HNRNPAB – Uncharacterized protein in Cavia porcellus

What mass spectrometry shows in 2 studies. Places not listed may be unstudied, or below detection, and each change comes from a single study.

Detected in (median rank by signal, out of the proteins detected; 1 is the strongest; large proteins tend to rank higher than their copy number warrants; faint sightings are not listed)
• retina | rank 430 of 6600 (1 study)
• choroid | rank 990 of 6700 (1 study)
• cochlea | rank 500 of 1300 (1 study)
• sclera | rank 1300 of 6100 (1 study)